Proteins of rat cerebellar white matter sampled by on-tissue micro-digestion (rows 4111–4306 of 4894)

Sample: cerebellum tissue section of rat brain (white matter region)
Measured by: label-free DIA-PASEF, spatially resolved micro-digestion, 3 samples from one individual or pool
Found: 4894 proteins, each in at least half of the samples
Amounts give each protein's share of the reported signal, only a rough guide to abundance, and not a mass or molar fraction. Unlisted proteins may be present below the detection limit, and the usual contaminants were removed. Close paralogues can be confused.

Stambp (STAM-binding protein); 8.9 ppm
Tubgcp3 (Tubulin gamma complex component 3); 8.9 ppm
Dmwd (DM1 locus, WD repeat containing); 8.9 ppm, found in 2 of 3
LOC500377 (Similar to Tubulin alpha-8 chain (Alpha-tubulin 8)); 8.9 ppm
Vav3 (Vav guanine nucleotide exchange factor 3); 8.9 ppm, found in 2 of 3
Rabgap1l (RAB GTPase activating protein 1-like); 8.9 ppm
Deptor (DEP domain containing MTOR-interacting protein); 8.9 ppm
Apc (Adenomatous polyposis coli protein); 8.8 ppm
Tm9sf3 (Transmembrane 9 superfamily member); 8.8 ppm, found in 2 of 3
Ttgn1 (Trans-Golgi network integral membrane protein TGN38); 8.8 ppm
Ldhal6b (L-lactate dehydrogenase); 8.8 ppm
Kcnd3 (A-type voltage-gated potassium channel KCND3); 8.8 ppm
Mapk14 (Mitogen-activated protein kinase 14); 8.8 ppm, found in 2 of 3
Serping1 (Plasma protease C1 inhibitor); 8.8 ppm
Txndc9 (Thioredoxin domain-containing protein 9); 8.8 ppm
Stx5 (Syntaxin-5); 8.8 ppm
Pds5a (Sister chromatid cohesion protein PDS5 homolog A); 8.8 ppm
Gab2 (GRB2-associated-binding protein 2); 8.8 ppm
Cdk11b (Cyclin-dependent kinase 11B); 8.8 ppm
Fbxl20 (F-box/LRR-repeat protein 20); 8.7 ppm
Rab8b (Ras-related protein Rab-8B); 8.7 ppm
Grin2a (Glutamate receptor ionotropic, NMDA 2A); 8.7 ppm
Cpt1c (Palmitoyl thioesterase CPT1C); 8.7 ppm
Manf (Mesencephalic astrocyte-derived neurotrophic factor); 8.7 ppm
Pals1 (Protein PALS1); 8.7 ppm
Trappc4 (Trafficking protein particle complex subunit 4); 8.7 ppm
Dtymk (Thymidylate kinase); 8.7 ppm, found in 2 of 3
Mrpl15 (Mitochondrial ribosomal protein L15); 8.7 ppm
Shoc2 (Leucine-rich repeat protein SHOC-2); 8.7 ppm
Naa11 (N-alpha-acetyltransferase 11); 8.7 ppm
Cnot9 (CCR4-NOT transcription complex subunit 9); 8.7 ppm
Babam1 (BRISC and BRCA1-A complex member 1); 8.7 ppm, found in 2 of 3
Arhgef10l (Rho guanine nucleotide exchange factor 10-like protein); 8.6 ppm
Dpf3 (Double PHD fingers 3); 8.6 ppm
Zfp598 (RING-type E3 ubiquitin transferase); 8.6 ppm
Ints3 (Integrator complex subunit 3); 8.6 ppm
Tnk2 (Activated CDC42 kinase 1); 8.6 ppm, found in 2 of 3
ENSRNOG00000063112 (UDP-glucose glycoprotein glucosyltransferase 2); 8.6 ppm
Agtpbp1 (Cytosolic carboxypeptidase 1); 8.6 ppm
Lrrc7 (Leucine-rich repeat-containing protein 7); 8.6 ppm, found in 2 of 3
Caskin2 (Caskin-2); 8.6 ppm
Sec63 (SEC63 homolog, protein translocation regulator); 8.6 ppm
Csnk1g2 (Casein kinase I isoform gamma-2); 8.6 ppm
Larp4b (La ribonucleoprotein 4B); 8.6 ppm
Exd2 (Exonuclease 3'-5' domain-containing protein 2); 8.6 ppm
Enpp4 (Bis(5'-adenosyl)-triphosphatase ENPP4); 8.5 ppm
Pkn2 (Serine/threonine-protein kinase N2); 8.5 ppm
Capn5 (Calpain-5); 8.5 ppm
Drap1 (Dr1-associated corepressor); 8.5 ppm
Trmu (Mitochondrial tRNA-specific 2-thiouridylase 1); 8.5 ppm
Cnot3 (CCR4-NOT transcription complex, subunit 3); 8.5 ppm
Gtpbp3 (5-taurinomethyluridine-[tRNA] synthase subunit GTPB3, mitochondrial); 8.5 ppm
Adprs (ADP-ribosylhydrolase ARH3); 8.5 ppm
Frmd5 (FERM domain containing 5); 8.5 ppm, found in 2 of 3
C1qc (Complement C1q subcomponent subunit C); 8.5 ppm
Hddc2 (5'-deoxynucleotidase HDDC2); 8.5 ppm
Mid1ip1 (Mid1-interacting protein 1); 8.5 ppm
Cpne1 (Copine-1); 8.5 ppm
Trip12 (E3 ubiquitin-protein ligase TRIP12); 8.4 ppm
Syt6 (Synaptotagmin-6); 8.4 ppm, found in 2 of 3
Mrpl27 (Large ribosomal subunit protein bL27m); 8.4 ppm
Paf1 (RNA polymerase II-associated factor 1 homolog); 8.4 ppm
Bcap29 (B-cell receptor-associated protein); 8.4 ppm
Selenbp1 (Methanethiol oxidase); 8.4 ppm
Depdc5 (DEP domain containing 5, GATOR1 subcomplex subunit); 8.4 ppm
Fgfr1op2 (FGFR1 oncogene partner 2 homolog); 8.4 ppm
Atpaf2 (ATP synthase mitochondrial F1 complex assembly factor 2); 8.4 ppm
Mtcl2 (Microtubule crosslinking factor 2); 8.4 ppm
Vamp4 (Vesicle-associated membrane protein 4); 8.4 ppm
Mtr (Methionine synthase); 8.3 ppm
Cul9 (Cullin-9); 8.3 ppm, found in 2 of 3
Wbp11 (WW domain-binding protein 11); 8.3 ppm
Pde4d (3',5'-cyclic-AMP phosphodiesterase 4D); 8.3 ppm, found in 2 of 3
Cavin2 (Caveolae-associated protein 2); 8.3 ppm
Slc39a7 (Zinc transporter SLC39A7); 8.3 ppm, found in 2 of 3
Kif1b (Kinesin-like protein KIF1B); 8.3 ppm, found in 2 of 3
Spag1 (Sperm-associated antigen 1); 8.3 ppm
Pin4 (Peptidyl-prolyl cis-trans isomerase); 8.3 ppm
Agps (Alkyldihydroxyacetonephosphate synthase, peroxisomal); 8.3 ppm
Mycbp2 (E3 ubiquitin-protein ligase MYCBP2); 8.3 ppm
Papola (Poly(A) polymerase); 8.3 ppm
Golm2 (Protein GOLM2); 8.2 ppm
Scn7a (Sodium channel protein type 7 subunit alpha); 8.2 ppm
Akr1c15 (Aldo-keto reductase family 1 member C15); 8.2 ppm
Tmem63b (Transmembrane protein 63B); 8.2 ppm
Afm (Afamin); 8.2 ppm
Hhatl (Hedgehog acyltransferase-like); 8.2 ppm
Adam22 (ADAM metallopeptidase domain 22); 8.2 ppm, found in 2 of 3
Eif2ak2 (Interferon-induced, double-stranded RNA-activated protein kinase); 8.2 ppm
Lmod1 (Leiomodin-1); 8.2 ppm
Rprd2 (Regulation of nuclear pre-mRNA domain containing 2); 8.2 ppm
Uros; 8.2 ppm
ZO-2 (Zonula occludens 2 protein); 8.2 ppm, found in 2 of 3
Dchs1 (Protocadherin-16); 8.2 ppm
Wfs1 (Wolframin); 8.2 ppm
Prcc (Papillary renal cell carcinoma (Translocation-associated) (Predicted)); 8.1 ppm
Rps12 (Small ribosomal subunit protein eS12); 8.1 ppm, found in 2 of 3
Slc12a6 (Solute carrier family 12, member 6); 8.1 ppm
Nufip2 (Nuclear FMR1 interacting protein 2); 8.1 ppm
Trim25 (E3 ubiquitin/ISG15 ligase TRIM25); 8.1 ppm, found in 2 of 3
Vps41 (Vacuolar protein sorting-associated protein 41 homolog); 8.1 ppm
Lrrc4b (Leucine-rich repeat-containing protein 4B); 8.1 ppm
Nsmf (NMDA receptor synaptonuclear signaling and neuronal migration factor); 8.1 ppm
Dnajc16 (DnaJ homolog subfamily C member 16); 8 ppm
Map3k7 (Mitogen-activated protein kinase kinase kinase 7); 8 ppm
Parp12 (Protein mono-ADP-ribosyltransferase PARP12); 8 ppm, found in 2 of 3
Armh3 (Armadillo-like helical domain containing 3); 8 ppm
Cdh10 (Cadherin-10); 8 ppm
Gtf2b (Transcription initiation factor IIB); 8 ppm
C9h2orf49 (Ashwin); 8 ppm
ENSRNOG00000068816 (Large ribosomal subunit protein mL50); 8 ppm
Cybc1 (Cytochrome b-245 chaperone 1); 8 ppm
Srrm1 (Serine and arginine repetitive matrix 1); 8 ppm
H1f10 (H1.10 linker histone); 8 ppm
Synm (RCG24674, isoform CRA_b); 7.9 ppm
Snx16 (Sorting nexin-16); 7.9 ppm
Tmem151a (Uncharacterized protein RGD1310680_predicted); 7.9 ppm
Prr36 (Proline rich 36); 7.9 ppm, found in 2 of 3
Osbpl11 (Oxysterol-binding protein); 7.9 ppm
Coq8b (Atypical kinase COQ8B, mitochondrial); 7.9 ppm
Anapc1 (Anaphase-promoting complex subunit 1); 7.9 ppm, found in 2 of 3
Rab11fip2 (Rab11 family-interacting protein 2); 7.9 ppm
Lzts3 (Leucine zipper putative tumor suppressor 3); 7.8 ppm
Mapk12 (Mitogen-activated protein kinase 12); 7.8 ppm
Ebag9 (Receptor-binding cancer antigen expressed on SiSo cells); 7.8 ppm
Vwf (von Willebrand factor); 7.8 ppm
Htatsf1 (17S U2 SnRNP complex component HTATSF1); 7.8 ppm
Rims2 (Regulating synaptic membrane exocytosis protein 2); 7.8 ppm
Smyd3 (Histone-lysine N-methyltransferase SMYD3); 7.8 ppm
Phf2 (GRC5); 7.8 ppm
Sbno1 (Protein strawberry notch homolog 1); 7.8 ppm
Ghdc (GH3 domain containing); 7.8 ppm
Zbtb7a (Zinc finger and BTB domain-containing protein 7A); 7.8 ppm
Slc9a3 (Sodium/hydrogen exchanger); 7.8 ppm, found in 2 of 3
Map4k5 (Mitogen-activated protein kinase kinase kinase kinase); 7.8 ppm
Nup35 (Nucleoporin NUP35); 7.8 ppm
Kcnc2 (Voltage-gated potassium channel KCNC2); 7.7 ppm, found in 2 of 3
Optn (Optineurin); 7.7 ppm
Itih1 (Inter-alpha-trypsin inhibitor heavy chain H1); 7.7 ppm
Dock11 (Dedicator of cytokinesis 11); 7.7 ppm, found in 2 of 3
Tex2 (Testis expressed gene 2); 7.7 ppm
Camk2n1 (Calcium/calmodulin-dependent protein kinase II inhibitor 1); 7.7 ppm, found in 2 of 3
Aif1 (Allograft inflammatory factor 1); 7.7 ppm
Nup107 (Nuclear pore complex protein Nup107); 7.7 ppm
Sbf2 (SET binding factor 2); 7.7 ppm
Nxf1 (Nuclear RNA export factor 1); 7.7 ppm
Slc25a17 (Solute carrier family 25 (Mitochondrial carrier, peroxisomal membrane protein), member 17 (Predicted), isoform CRA_a); 7.7 ppm
Polr2d (RNA polymerase II subunit D); 7.7 ppm
Dgke (Diacylglycerol kinase); 7.7 ppm
Limd2 (LIM domain-containing protein 2); 7.6 ppm
Itih2 (Inter-alpha-trypsin inhibitor heavy chain 2); 7.6 ppm
Gadd45gip1 (Large ribosomal subunit protein mL64); 7.6 ppm
Mrps30 (Mitochondrial ribosomal protein S30); 7.6 ppm
Map4k3 (Mitogen-activated protein kinase kinase kinase kinase 3); 7.6 ppm
Jph3 (Junctophilin); 7.6 ppm
Lrch3 (Leucine rich repeats and calponin homology domain containing 3); 7.6 ppm
Rps21 (Small ribosomal subunit protein eS21); 7.6 ppm
Abcg3l2 (ATP-binding cassette, subfamily G (WHITE), member 3-like 4); 7.5 ppm
Ccdc28b (Coiled coil domain containing 28B); 7.5 ppm
Vars2 (Valine--tRNA ligase, mitochondrial); 7.5 ppm
Rsl1d1 (Ribosomal L1 domain-containing protein 1); 7.5 ppm
Tnrc6b (Trinucleotide repeat containing adaptor 6B); 7.5 ppm
Pde2a (cGMP-dependent 3',5'-cyclic phosphodiesterase); 7.5 ppm, found in 2 of 3
Bcl2l2 (Bcl-2-like protein 2); 7.5 ppm
Ankrd28 (Serine/threonine-protein phosphatase 6 regulatory ankyrin repeat subunit A); 7.5 ppm
Gpr107 (Protein GPR107); 7.5 ppm
Zswim8 (Zinc finger, SWIM-type containing 8); 7.5 ppm
Lig3 (DNA ligase); 7.5 ppm
Brcc3 (Lys-63-specific deubiquitinase BRCC36); 7.5 ppm, found in 2 of 3
Psme3ip1 (NEFA-interacting nuclear protein NIP30); 7.5 ppm
Higd2a (HIG1 hypoxia inducible domain family, member 2A); 7.5 ppm
Mcf2l (Guanine nucleotide exchange factor DBS); 7.5 ppm
Abhd5 (1-acylglycerol-3-phosphate O-acyltransferase ABHD5); 7.4 ppm
Adcy3 (Adenylate cyclase type 3); 7.4 ppm, found in 2 of 3
Fads2 (Acyl-CoA 6-desaturase); 7.4 ppm
Atg5 (Autophagy protein 5); 7.4 ppm
Smcr8 (SMCR8-C9orf72 complex subunit); 7.4 ppm
Reps2 (RALBP1 associated Eps domain containing 2); 7.4 ppm
Tfcp2 (Transcription factor CP2); 7.4 ppm
Epha5 (Ephrin type-A receptor 5); 7.4 ppm
Jakmip2 (Janus kinase and microtubule interacting protein 2); 7.4 ppm
Hdac5 (Histone deacetylase); 7.3 ppm
Sema4a (Semaphorin-4A); 7.3 ppm
Cdkl5 (Cyclin-dependent kinase-like 5); 7.3 ppm, found in 2 of 3
Eif4enif1 (Eukaryotic translation initiation factor 4E nuclear import factor 1); 7.3 ppm, found in 2 of 3
Fam50a (Similar to XAP-5 protein (Predicted), isoform CRA_a); 7.3 ppm, found in 2 of 3
Mrc2 (C-type mannose receptor 2); 7.3 ppm, found in 2 of 3
Ubxn7 (UBX domain-containing protein 7); 7.3 ppm
Gfpt1 (Glutamine--fructose-6-phosphate aminotransferase [isomerizing] 1); 7.3 ppm
Samhd1 (Deoxynucleoside triphosphate triphosphohydrolase SAMHD1); 7.3 ppm
Rbfox3 (RNA binding protein fox-1 homolog); 7.3 ppm
Prcp (Lysosomal Pro-X carboxypeptidase); 7.2 ppm
Sytl2 (Synaptotagmin-like protein 2); 7.2 ppm, found in 2 of 3
Mrps21 (Mitochondrial ribosomal protein S21); 7.2 ppm
Grk6 (G protein-coupled receptor kinase 6); 7.2 ppm
Naa30 (N-alpha-acetyltransferase 30); 7.2 ppm, found in 2 of 3